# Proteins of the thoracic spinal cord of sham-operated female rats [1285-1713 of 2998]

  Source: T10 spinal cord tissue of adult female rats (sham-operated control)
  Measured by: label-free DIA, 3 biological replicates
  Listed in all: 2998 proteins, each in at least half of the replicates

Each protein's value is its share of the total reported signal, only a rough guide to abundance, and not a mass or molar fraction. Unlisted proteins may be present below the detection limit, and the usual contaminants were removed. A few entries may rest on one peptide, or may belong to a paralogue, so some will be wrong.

Glrx (Glutaredoxin-1): 97 ppm; Mtdh (Protein LYRIC): 97 ppm; Vps28 (Vacuolar protein sorting-associated protein 28 homolog): 97 ppm; Serpina3k (Serine protease inhibitor A3K): 97 ppm; Sorbs2 (Sorbin and SH3 domain-containing protein 2): 97 ppm; Cav1 (Caveolin-1): 97 ppm; Lonp1 (Lon protease homolog, mitochondrial): 96 ppm; Habp2 (Factor VII-activating protease): 96 ppm, found in 2 of 3; Crat (Carnitine O-acetyltransferase): 96 ppm; Prmt1 (Protein arginine N-methyltransferase 1): 96 ppm; Snapin (SNARE-associated protein Snapin): 96 ppm; Lin7a (Protein lin-7 homolog A): 96 ppm; Ociad1 (OCIA domain-containing protein 1): 96 ppm; Kng1 (Kininogen-1): 96 ppm; Nudt21 (Cleavage and polyadenylation specificity factor subunit 5): 96 ppm; Gap43 (Neuromodulin): 95 ppm; Macroh2a1 (Core histone macro-H2A.1): 95 ppm; Dmd (Dystrophin): 95 ppm; Pycr2 (Pyrroline-5-carboxylate reductase 2): 95 ppm; Trappc2b (Trafficking protein particle complex subunit 2B): 95 ppm; Pip4k2b (Phosphatidylinositol 5-phosphate 4-kinase type-2 beta): 95 ppm; Sec31a (Protein transport protein Sec31A): 95 ppm; Dlg1 (Disks large homolog 1): 94 ppm; Ppm1f (Protein phosphatase 1F): 94 ppm; Rab27a (Ras-related protein Rab-27A): 94 ppm; Abhd12 (Lysophosphatidylserine lipase ABHD12): 94 ppm; Prkar2b (cAMP-dependent protein kinase type II-beta regulatory subunit): 94 ppm; Agt (Angiotensinogen): 94 ppm; Mgll (Monoglyceride lipase): 94 ppm; Rars1 (Arginine--tRNA ligase, cytoplasmic): 94 ppm.
Abhd16a (Phosphatidylserine lipase ABHD16A): 94 ppm; Dnm2 (Dynamin-2): 94 ppm; Cops3 (COP9 signalosome complex subunit 3): 94 ppm; Ptpn1 (Tyrosine-protein phosphatase non-receptor type 1): 94 ppm, found in 2 of 3; Ehd2 (EH domain-containing protein 2): 93 ppm; Caprin1 (Caprin-1): 93 ppm; Gclc (Glutamate--cysteine ligase catalytic subunit): 93 ppm; Pdk2 ([Pyruvate dehydrogenase (acetyl-transferring)] kinase isozyme 2, mitochondrial): 93 ppm; Apmap (Adipocyte plasma membrane-associated protein): 93 ppm; Gsk3b (Glycogen synthase kinase-3 beta): 92 ppm; Ggps1 (Geranylgeranyl pyrophosphate synthase): 92 ppm; Abi1 (Abl interactor 1): 92 ppm; Rpl26 (Large ribosomal subunit protein uL24): 92 ppm; Rpl7 (Large ribosomal subunit protein uL30): 92 ppm, found in 2 of 3; Erlin2 (Erlin-2): 92 ppm; Prps2 (Ribose-phosphate pyrophosphokinase 2): 92 ppm; Camkk1 (Calcium/calmodulin-dependent protein kinase kinase 1): 92 ppm; Hgs (Hepatocyte growth factor-regulated tyrosine kinase substrate): 91 ppm; Nova1 (RNA-binding protein Nova-1): 91 ppm; Avil (Advillin): 91 ppm; Itfg1 (T-cell immunomodulatory protein): 91 ppm; Cygb (Cytoglobin): 91 ppm; Eif3e (Eukaryotic translation initiation factor 3 subunit E): 91 ppm; Kif3c (Kinesin-like protein KIF3C): 91 ppm; Nampt (Nicotinamide phosphoribosyltransferase): 90 ppm; Psmd2 (26S proteasome non-ATPase regulatory subunit 2): 90 ppm; Hnrnpc (Heterogeneous nuclear ribonucleoprotein C): 90 ppm; Eif3b (Eukaryotic translation initiation factor 3 subunit B): 90 ppm; Ero1a (ERO1-like protein alpha): 90 ppm; Cpq (Carboxypeptidase Q): 90 ppm.
Fmod (Fibromodulin): 90 ppm; Rps29 (Small ribosomal subunit protein uS14): 90 ppm; Aifm1 (Apoptosis-inducing factor 1, mitochondrial): 89 ppm; Fcer1g (High affinity immunoglobulin epsilon receptor subunit gamma): 89 ppm; Selenbp1 (Methanethiol oxidase): 89 ppm; Grb2 (Growth factor receptor-bound protein 2): 89 ppm; Slc25a51 (Mitochondrial nicotinamide adenine dinucleotide transporter SLC25A51): 89 ppm; Elavl1 (ELAV-like protein 1): 89 ppm; Apoc1 (Apolipoprotein C-I): 89 ppm; Xpo1 (Exportin-1): 89 ppm; Crkl (Crk-like protein): 89 ppm; Gde1 (Glycerophosphodiester phosphodiesterase 1): 89 ppm; Abcc3 (ATP-binding cassette sub-family C member 3): 89 ppm; Ctss (Cathepsin S): 89 ppm; Nceh1 (Neutral cholesterol ester hydrolase 1): 89 ppm; Dlg2 (Disks large homolog 2): 88 ppm; Npm1 (Nucleophosmin): 88 ppm; Cryl1 (Lambda-crystallin homolog): 88 ppm; Lgi1 (Leucine-rich glioma-inactivated protein 1): 88 ppm; Uqcrh (Cytochrome b-c1 complex subunit 6, mitochondrial): 88 ppm; Jagn1 (Protein jagunal homolog 1): 88 ppm; Mvp (Major vault protein): 88 ppm; Tpp1 (Tripeptidyl-peptidase 1): 88 ppm; Cmbl (Carboxymethylenebutenolidase homolog): 88 ppm; Snrpb/Snrpn (Small nuclear ribonucleoprotein-associated protein B): 87 ppm; Cntf (Ciliary neurotrophic factor): 87 ppm; Psmd1 (26S proteasome non-ATPase regulatory subunit 1): 87 ppm; Pccb (Propionyl-CoA carboxylase beta chain, mitochondrial): 87 ppm; Epb41l1 (Band 4.1-like protein 1): 87 ppm; Arpp19 (cAMP-regulated phosphoprotein 19): 87 ppm.
Ubl4a (Ubiquitin-like protein 4A): 86 ppm; Ncl (Nucleolin): 86 ppm; Chordc1 (Cysteine and histidine-rich domain-containing protein 1): 86 ppm; Dusp15 (Dual specificity protein phosphatase 15): 86 ppm; Hdgfl3 (Hepatoma-derived growth factor-related protein 3): 86 ppm; Myl1 (Myosin light chain 1/3, skeletal muscle isoform): 86 ppm; Kif5c (Kinesin heavy chain isoform 5C): 86 ppm; Nono (Non-POU domain-containing octamer-binding protein): 86 ppm; Etfdh (Electron transfer flavoprotein-ubiquinone oxidoreductase, mitochondrial): 86 ppm; Psmd9 (26S proteasome non-ATPase regulatory subunit 9): 86 ppm; Sptbn2 (Spectrin beta chain, non-erythrocytic 2): 86 ppm; Hsdl1 (Inactive hydroxysteroid dehydrogenase-like protein 1): 86 ppm; Pspc1 (Paraspeckle component 1): 85 ppm; Cavin1 (Caveolae-associated protein 1): 85 ppm; Ccdc93 (Coiled-coil domain-containing protein 93): 85 ppm; Lamp2 (Lysosome-associated membrane glycoprotein 2): 85 ppm; Dhps (Deoxyhypusine synthase): 85 ppm; Txndc12 (Thioredoxin domain-containing protein 12): 85 ppm; Kras (GTPase KRas): 85 ppm; Ca3 (Carbonic anhydrase 3): 85 ppm; Dlgap4 (Disks large-associated protein 4): 85 ppm; Sirt5 (NAD-dependent protein deacylase sirtuin-5, mitochondrial): 84 ppm; Hdhd2 (Haloacid dehalogenase-like hydrolase domain-containing protein 2): 84 ppm; Rpl10 (Large ribosomal subunit protein uL16): 84 ppm; Tmed7 (Transmembrane emp24 domain-containing protein 7): 84 ppm; Gdpd1 (Lysophospholipase D GDPD1): 84 ppm; Q5U2Q3 (Ester hydrolase C11orf54 homolog): 84 ppm; Lypla2 (Acyl-protein thioesterase 2): 84 ppm; Apoa2 (Apolipoprotein A-II): 84 ppm; Pbxip1 (Pre-B-cell leukemia transcription factor-interacting protein 1): 84 ppm.
Prep (Prolyl endopeptidase): 84 ppm; Gpx3 (Glutathione peroxidase 3): 83 ppm; Eif2b1 (Translation initiation factor eIF2B subunit alpha): 83 ppm; Arfgap3 (ADP-ribosylation factor GTPase-activating protein 3): 83 ppm; Fdft1 (Squalene synthase): 83 ppm; Timm8b (Mitochondrial import inner membrane translocase subunit Tim8 B): 83 ppm; Gpnmb (Transmembrane glycoprotein NMB): 83 ppm; Hapln1 (Hyaluronan and proteoglycan link protein 1): 83 ppm; D2hgdh (D-2-hydroxyglutarate dehydrogenase, mitochondrial): 83 ppm; Mesd (LRP chaperone MESD): 83 ppm; Dhrs4 (Dehydrogenase/reductase SDR family member 4): 82 ppm; Gc (Vitamin D-binding protein): 82 ppm; Afdn (Afadin): 82 ppm; Hnrnpl (Heterogeneous nuclear ribonucleoprotein L): 82 ppm; Rpl4 (Large ribosomal subunit protein uL4): 82 ppm, found in 2 of 3; Uso1 (General vesicular transport factor p115): 82 ppm; Prepl (Prolyl endopeptidase-like): 82 ppm; Mcam (Cell surface glycoprotein MUC18): 82 ppm; Cyp51a1 (Lanosterol 14-alpha demethylase): 82 ppm; Snd1 (Staphylococcal nuclease domain-containing protein 1): 82 ppm; S100a9 (Protein S100-A9): 82 ppm; Slc12a1 (Solute carrier family 12 member 1): 82 ppm; Ppp2r2a (Serine/threonine-protein phosphatase 2A 55 kDa regulatory subunit B alpha isoform): 82 ppm; Ctnnb1 (Catenin beta-1): 81 ppm; Ak4 (Adenylate kinase 4, mitochondrial): 81 ppm; Mapk9 (Mitogen-activated protein kinase 9): 81 ppm; Lcmt1 (Leucine carboxyl methyltransferase 1): 81 ppm; Hopx (Homeodomain-only protein): 81 ppm, found in 2 of 3; Pdlim4 (PDZ and LIM domain protein 4): 81 ppm; Golga7 (Golgin subfamily A member 7): 81 ppm.
Slc24a2 (Sodium/potassium/calcium exchanger 2): 81 ppm; Sort1 (Sortilin): 81 ppm; Enpp5 (Ectonucleotide pyrophosphatase/phosphodiesterase family member 5): 81 ppm; Luzp1 (Leucine zipper protein 1): 81 ppm; Rpl31 (Large ribosomal subunit protein eL31): 81 ppm; Lipe (Hormone-sensitive lipase): 81 ppm, found in 2 of 3; Gipc1 (PDZ domain-containing protein GIPC1): 81 ppm; Copb2 (Coatomer subunit beta'): 81 ppm; Lztfl1 (Leucine zipper transcription factor-like protein 1): 81 ppm; Atox1 (Copper transport protein ATOX1): 80 ppm, found in 2 of 3; Hdgf (Hepatoma-derived growth factor): 80 ppm; Nap1l1 (Nucleosome assembly protein 1-like 1): 80 ppm; Fkbp8 (Peptidyl-prolyl cis-trans isomerase FKBP8): 80 ppm; Arfip1 (Arfaptin-1): 80 ppm; Pir (Pirin): 80 ppm; Ank3 (Ankyrin-3): 80 ppm; F2 (Prothrombin): 80 ppm; Pdlim5 (PDZ and LIM domain protein 5): 80 ppm; Arsb (Arylsulfatase B): 80 ppm; Stx6 (Syntaxin-6): 79 ppm; Txnrd2 (Thioredoxin reductase 2, mitochondrial): 79 ppm; Rwdd1 (RWD domain-containing protein 1): 79 ppm; Tars1 (Threonine--tRNA ligase 1, cytoplasmic): 79 ppm; Rpl23a (Large ribosomal subunit protein uL23): 79 ppm; Serinc1 (Serine incorporator 1): 79 ppm; Sdc4 (Syndecan-4): 79 ppm; Lrrc4b (Leucine-rich repeat-containing protein 4B): 79 ppm; Ufd1 (Ubiquitin recognition factor in ER-associated degradation protein 1): 79 ppm; Snu13 (NHP2-like protein 1): 79 ppm; Camk2b (Calcium/calmodulin-dependent protein kinase type II subunit beta): 79 ppm.
Gk (Glycerol kinase): 79 ppm; Slc8a1 (Sodium/calcium exchanger 1): 79 ppm; Nmral1 (NmrA-like family domain-containing protein 1): 78 ppm; Pacs1 (Phosphofurin acidic cluster sorting protein 1): 78 ppm; Myg1 (MYG1 exonuclease): 78 ppm; Gpr37l1 (G-protein coupled receptor 37-like 1): 78 ppm; Scarb2 (Lysosome membrane protein 2): 78 ppm; Msra (Mitochondrial peptide methionine sulfoxide reductase): 78 ppm; Sec61a1 (Protein transport protein Sec61 subunit alpha isoform 1): 78 ppm; C9 (Complement component C9): 78 ppm; Igbp1 (Immunoglobulin-binding protein 1): 78 ppm; Vps26a (Vacuolar protein sorting-associated protein 26A): 78 ppm; Mras (Ras-related protein M-Ras): 78 ppm; Agps (Alkyldihydroxyacetonephosphate synthase, peroxisomal): 78 ppm; Eif2s3 (Eukaryotic translation initiation factor 2 subunit 3, X-linked): 78 ppm; Selenot (Thioredoxin reductase-like selenoprotein T): 78 ppm; Vars1 (Valine--tRNA ligase): 77 ppm; Lmnb1 (Lamin-B1): 77 ppm; App (Amyloid-beta precursor protein): 77 ppm; Ubl3 (Ubiquitin-like protein 3): 77 ppm; Armc10 (Armadillo repeat-containing protein 10): 77 ppm; Scg3 (Secretogranin-3): 77 ppm; Rpl35 (Large ribosomal subunit protein uL29): 77 ppm; Rbbp9 (Serine hydrolase RBBP9): 77 ppm; Pdap1 (28 kDa heat- and acid-stable phosphoprotein): 77 ppm; Hnrnph1 (Heterogeneous nuclear ribonucleoprotein H): 76 ppm; Ptpra (Receptor-type tyrosine-protein phosphatase alpha): 76 ppm; Fyn (Tyrosine-protein kinase Fyn): 76 ppm; Gpt (Alanine aminotransferase 1): 76 ppm; Plbd2 (Putative phospholipase B-like 2): 76 ppm.
Rpl17 (Large ribosomal subunit protein uL22): 76 ppm; Scn2b (Sodium channel regulatory subunit beta-2): 76 ppm; Il1rap (Interleukin-1 receptor accessory protein): 76 ppm; Sec11a (Signal peptidase complex catalytic subunit SEC11A): 75 ppm; Kif1b (Kinesin-like protein KIF1B): 75 ppm; Ampd3 (AMP deaminase 3): 75 ppm; Nadk2 (NAD kinase 2, mitochondrial): 75 ppm; Acot8 (Acyl-coenzyme A thioesterase 8): 75 ppm; Nek7 (Serine/threonine-protein kinase Nek7): 75 ppm; Hrg (Histidine-rich glycoprotein): 75 ppm; Pygl (Glycogen phosphorylase, liver form): 75 ppm; Cadm1 (Cell adhesion molecule 1): 75 ppm; Arcn1 (Coatomer subunit delta): 75 ppm; Khdrbs1 (KH domain-containing, RNA-binding, signal transduction-associated protein 1): 75 ppm; Pmpca (Mitochondrial-processing peptidase subunit alpha): 75 ppm; Atp6v0c (V-type proton ATPase 16 kDa proteolipid subunit c): 75 ppm; Tkfc (Triokinase/FMN cyclase): 74 ppm; Pcyt2 (Ethanolamine-phosphate cytidylyltransferase): 74 ppm; Srcin1 (SRC kinase signaling inhibitor 1): 74 ppm; Stx4 (Syntaxin-4): 74 ppm; Hdlbp (Vigilin): 74 ppm; Fbxo7 (F-box only protein 7): 74 ppm; Creld1 (Protein disulfide isomerase Creld1): 74 ppm; Syt12 (Synaptotagmin-12): 74 ppm; Ptbp2 (Polypyrimidine tract-binding protein 2): 74 ppm; Dnajc3 (DnaJ homolog subfamily C member 3): 73 ppm; Lrpprc (Leucine-rich PPR motif-containing protein, mitochondrial): 73 ppm; Sugt1 (Protein SGT1 homolog): 73 ppm; Rabif (Guanine nucleotide exchange factor MSS4): 73 ppm, found in 2 of 3; Emc10 (ER membrane protein complex subunit 10): 73 ppm.
Mat2b (Methionine adenosyltransferase 2 subunit beta): 73 ppm; Arfgap1 (ADP-ribosylation factor GTPase-activating protein 1): 73 ppm; Psmc4 (26S proteasome regulatory subunit 6B): 73 ppm; Yif1b (Protein YIF1B): 73 ppm; Arfip2 (Arfaptin-2): 73 ppm; Trim28 (Transcription intermediary factor 1-beta): 73 ppm; Lman1 (Protein ERGIC-53): 73 ppm; Lactb2 (Endoribonuclease LACTB2): 72 ppm; Psmc1 (26S proteasome regulatory subunit 4): 72 ppm; Degs1 (Sphingolipid delta(4)-desaturase DES1): 72 ppm; Nat8l (N-acetylaspartate synthetase): 72 ppm; Etf1 (Eukaryotic peptide chain release factor subunit 1): 72 ppm; Psmf1 (Proteasome inhibitor PI31 subunit): 72 ppm; Csk (Tyrosine-protein kinase CSK): 72 ppm; Clasp2 (CLIP-associating protein 2): 71 ppm; Fgf1 (Fibroblast growth factor 1): 71 ppm; Renbp (N-acylglucosamine 2-epimerase): 71 ppm; Acan (Aggrecan core protein): 71 ppm; Caskin1 (Caskin-1): 71 ppm; Dync1i2 (Cytoplasmic dynein 1 intermediate chain 2): 71 ppm; Uchl3 (Ubiquitin carboxyl-terminal hydrolase isozyme L3): 71 ppm; Nherf1 (Na(+)/H(+) exchange regulatory cofactor NHE-RF1): 71 ppm; Hspb8 (Heat shock protein beta-8): 71 ppm; P2rx7 (P2X purinoceptor 7): 71 ppm; Rps27 (Small ribosomal subunit protein eS27): 71 ppm; Gabarapl1 (Gamma-aminobutyric acid receptor-associated protein-like 1): 71 ppm; Syt11 (Synaptotagmin-11): 71 ppm; Lamtor1 (Ragulator complex protein LAMTOR1): 71 ppm; Bax (Apoptosis regulator BAX): 71 ppm; Ak2 (Adenylate kinase 2, mitochondrial): 70 ppm.
Epn3 (Epsin-3): 70 ppm; Aldh1b1 (Aldehyde dehydrogenase X, mitochondrial): 70 ppm; Faim2 (Protein lifeguard 2): 70 ppm; Farp1 (FERM, ARHGEF and pleckstrin domain-containing protein 1): 70 ppm; Aimp2 (Aminoacyl tRNA synthase complex-interacting multifunctional protein 2): 70 ppm; Ncstn (Nicastrin): 70 ppm; Fgf12 (Fibroblast growth factor 12): 70 ppm; Kcnc1 (Voltage-gated potassium channel KCNC1): 70 ppm; Gmps (GMP synthase [glutamine-hydrolyzing]): 69 ppm; Nsdhl (Sterol-4-alpha-carboxylate 3-dehydrogenase, decarboxylating): 69 ppm; Ptbp1 (Polypyrimidine tract-binding protein 1): 69 ppm; Csde1 (Cold shock domain-containing protein E1): 68 ppm; Gaa (Lysosomal alpha-glucosidase): 68 ppm; Slc38a2 (Sodium-coupled neutral amino acid symporter 2): 68 ppm; G6pc3 (Glucose-6-phosphatase 3): 68 ppm; Rps23 (Small ribosomal subunit protein uS12): 68 ppm; Abcd3 (ATP-binding cassette sub-family D member 3): 68 ppm; Hcn2 (Potassium/sodium hyperpolarization-activated cyclic nucleotide-gated channel 2): 68 ppm; Csnk1g3 (Casein kinase I isoform gamma-3): 68 ppm; Scn1b (Sodium channel regulatory subunit beta-1): 68 ppm; Lgals5 (Galectin-5): 68 ppm; Smad1 (Mothers against decapentaplegic homolog 1): 68 ppm; Hexa (Beta-hexosaminidase subunit alpha): 67 ppm; Vps25 (Vacuolar protein-sorting-associated protein 25): 67 ppm; Supv3l1 (ATP-dependent RNA helicase SUPV3L1, mitochondrial): 67 ppm; Pmch (Pro-MCH): 67 ppm, found in 2 of 3; Ap1m1 (AP-1 complex subunit mu-1): 67 ppm; Rmdn1 (Regulator of microtubule dynamics protein 1): 67 ppm; Clip1 (CAP-Gly domain-containing linker protein 1): 67 ppm; Hpcal4 (Hippocalcin-like protein 4): 67 ppm.
Cyb5r2 (NADH-cytochrome b5 reductase 2): 67 ppm; Ctsl (Procathepsin L): 66 ppm; Apoa4 (Apolipoprotein A-IV): 66 ppm; Wdr26 (WD repeat-containing protein 26): 66 ppm; Hibch (3-hydroxyisobutyryl-CoA hydrolase, mitochondrial): 66 ppm; Plec (Plectin): 66 ppm; Nucb1 (Nucleobindin-1): 66 ppm; Ghitm (Growth hormone-inducible transmembrane protein): 66 ppm; Mt-co1 (Cytochrome c oxidase subunit 1): 66 ppm; Ptpmt1 (Phosphatidylglycerophosphatase and protein-tyrosine phosphatase 1): 66 ppm; Plcd1 (1-phosphatidylinositol 4,5-bisphosphate phosphodiesterase delta-1): 66 ppm; Pip5k1c (Phosphatidylinositol 4-phosphate 5-kinase type-1 gamma): 66 ppm; Stx1a (Syntaxin-1A): 66 ppm, found in 2 of 3; Serbp1 (SERPINE1 mRNA-binding protein 1): 66 ppm; Adrm1 (Proteasomal ubiquitin receptor ADRM1): 66 ppm; Csnk2a1 (Casein kinase II subunit alpha): 65 ppm; Cask (Peripheral plasma membrane protein CASK): 65 ppm; C1qb (Complement C1q subcomponent subunit B): 65 ppm; Prkaca (cAMP-dependent protein kinase catalytic subunit alpha): 65 ppm; Rpl14 (Large ribosomal subunit protein eL14): 65 ppm; Kyat3 (Kynurenine--oxoglutarate transaminase 3): 65 ppm; Rhot2 (Mitochondrial Rho GTPase 2): 65 ppm; Nmt1 (Glycylpeptide N-tetradecanoyltransferase 1): 65 ppm; Ssbp1 (Single-stranded DNA-binding protein, mitochondrial): 65 ppm; Macrod1 (ADP-ribose glycohydrolase MACROD1): 65 ppm; Src (Proto-oncogene tyrosine-protein kinase Src): 65 ppm; Grpel1 (GrpE protein homolog 1, mitochondrial): 65 ppm; Wnk1 (Serine/threonine-protein kinase WNK1): 65 ppm; Myh9 (Myosin-9): 65 ppm; Pigu (GPI-anchor transamidase component PIGU): 65 ppm.
Itsn1 (Intersectin-1): 65 ppm; Txndc9 (Thioredoxin domain-containing protein 9): 64 ppm; Nup85 (Nuclear pore complex protein Nup85): 64 ppm; Mpp2 (MAGUK p55 subfamily member 2): 64 ppm; Cdv3 (Protein CDV3 homolog): 64 ppm; Uba3 (NEDD8-activating enzyme E1 catalytic subunit): 64 ppm; Phaf1 (Phagosome assembly factor 1): 64 ppm; Serpinb10 (Serpin B10): 64 ppm, found in 2 of 3; Eif3h (Eukaryotic translation initiation factor 3 subunit H): 64 ppm; Tfrc (Transferrin receptor protein 1): 64 ppm; Ass1 (Argininosuccinate synthase): 64 ppm; Limk1 (LIM domain kinase 1): 64 ppm; Rell2 (RELT-like protein 2): 64 ppm; Ptbp3 (Polypyrimidine tract-binding protein 3): 64 ppm; Ruvbl1 (RuvB-like 1): 64 ppm; Mapk8ip3 (C-Jun-amino-terminal kinase-interacting protein 3): 64 ppm; Exoc8 (Exocyst complex component 8): 64 ppm; Bcl2l1 (Bcl-2-like protein 1): 64 ppm; Dnajb11 (DnaJ homolog subfamily B member 11): 64 ppm; Ttc39b (Tetratricopeptide repeat protein 39B): 64 ppm; Kcnab1 (Voltage-gated potassium channel subunit beta-1): 64 ppm; Nlgn2 (Neuroligin-2): 64 ppm; Safb (Scaffold attachment factor B1): 64 ppm; Bles03 (UPF0696 protein C11orf68 homolog): 63 ppm; Bcat2 (Branched-chain-amino-acid aminotransferase, mitochondrial): 63 ppm; Tubg1 (Tubulin gamma-1 chain): 63 ppm; Sigmar1 (Sigma non-opioid intracellular receptor 1): 63 ppm; Snx27 (Sorting nexin-27): 63 ppm; Plg (Plasminogen): 63 ppm; Chchd6 (MICOS complex subunit Mic25): 63 ppm.
Acox1 (Peroxisomal acyl-coenzyme A oxidase 1): 63 ppm; Rpl3 (Large ribosomal subunit protein uL3): 63 ppm; Bag6 (Large proline-rich protein BAG6): 63 ppm; Entpd1 (Ectonucleoside triphosphate diphosphohydrolase 1): 63 ppm; Dync1i1 (Cytoplasmic dynein 1 intermediate chain 1): 63 ppm; Capn1 (Calpain-1 catalytic subunit): 63 ppm; Araf (Serine/threonine-protein kinase A-Raf): 63 ppm; Eif1a (Eukaryotic translation initiation factor 1A): 62 ppm; Hnrnpm (Heterogeneous nuclear ribonucleoprotein M): 62 ppm; Adhfe1 (Hydroxyacid-oxoacid transhydrogenase, mitochondrial): 62 ppm; Shroom2 (Protein Shroom2): 62 ppm; Pole3 (DNA polymerase epsilon subunit 3): 62 ppm; Nlgn3 (Neuroligin-3): 62 ppm; Asns (Asparagine synthetase [glutamine-hydrolyzing]): 62 ppm; Lypla1 (Acyl-protein thioesterase 1): 62 ppm; Rps15 (Small ribosomal subunit protein uS19): 62 ppm; Rabep2 (Rab GTPase-binding effector protein 2): 62 ppm; Ubxn1 (UBX domain-containing protein 1): 62 ppm; Slc4a1 (Band 3 anion transport protein): 61 ppm; Dclk1 (Serine/threonine-protein kinase DCLK1): 61 ppm; Adgrg1 (Adhesion G-protein coupled receptor G1): 61 ppm, found in 2 of 3; Ephx1 (Epoxide hydrolase 1): 61 ppm; Aqp1 (Aquaporin-1): 61 ppm; Nubp1 (Cytosolic Fe-S cluster assembly factor NUBP1): 61 ppm; Stambp (STAM-binding protein): 61 ppm; Matr3 (Matrin-3): 61 ppm; P20762 (Ig gamma-2C chain C region): 61 ppm; Ddc (Aromatic-L-amino-acid decarboxylase): 61 ppm; Picalm (Phosphatidylinositol-binding clathrin assembly protein): 61 ppm; Kcnip4 (Kv channel-interacting protein 4): 61 ppm.
Rpl8 (Large ribosomal subunit protein uL2): 61 ppm; Arpc1b (Actin-related protein 2/3 complex subunit 1B): 60 ppm; Cuta (Protein CutA): 60 ppm, found in 2 of 3; Ctsz (Cathepsin Z): 60 ppm; Sgip1 (SH3-containing GRB2-like protein 3-interacting protein 1): 60 ppm; Elavl2 (ELAV-like protein 2): 60 ppm; Nasp (Nuclear autoantigenic sperm protein): 60 ppm; Ilk (Scaffold protein ILK): 60 ppm; Ccdc47 (PAT complex subunit CCDC47): 60 ppm; Gfpt2 (Glutamine--fructose-6-phosphate aminotransferase [isomerizing] 2): 59 ppm; Rab13 (Ras-related protein Rab-13): 59 ppm; Plcb1 (1-phosphatidylinositol 4,5-bisphosphate phosphodiesterase beta-1): 59 ppm; Pex5l (PEX5-related protein): 59 ppm; Nckap1 (Nck-associated protein 1): 59 ppm; Gorasp2 (Golgi reassembly-stacking protein 2): 59 ppm; Klc4 (Kinesin light chain 4): 59 ppm; Mea1 (Male-enhanced antigen 1): 59 ppm; Calcrl (Calcitonin gene-related peptide type 1 receptor): 59 ppm; Cptp (Ceramide-1-phosphate transfer protein): 59 ppm; Cul5 (Cullin-5): 59 ppm; Ppm1h (Protein phosphatase 1H): 59 ppm; Nploc4 (Nuclear protein localization protein 4 homolog): 59 ppm; Ctsh (Pro-cathepsin H): 59 ppm; Ybx3 (Y-box-binding protein 3): 59 ppm; Ggt1 (Glutathione hydrolase 1 proenzyme): 59 ppm; Rock2 (Rho-associated protein kinase 2): 59 ppm; Rps6ka1 (Ribosomal protein S6 kinase alpha-1): 59 ppm; Naga (Alpha-N-acetylgalactosaminidase): 58 ppm; Kif5a (Kinesin heavy chain isoform 5A): 58 ppm; Rpl18a (Large ribosomal subunit protein eL20): 58 ppm.
Sh3gl3 (Endophilin-A3): 58 ppm; Tmem163 (Transmembrane protein 163): 58 ppm; Poglut1 (Protein O-glucosyltransferase 1): 58 ppm; Prpsap2 (Phosphoribosyl pyrophosphate synthase-associated protein 2): 58 ppm; Ube2z (Ubiquitin-conjugating enzyme E2 Z): 58 ppm; Aacs (Acetoacetyl-CoA synthetase): 58 ppm; Nudt5 (ADP-sugar pyrophosphatase): 58 ppm; Camk2a (Calcium/calmodulin-dependent protein kinase type II subunit alpha): 58 ppm; Trappc4 (Trafficking protein particle complex subunit 4): 58 ppm.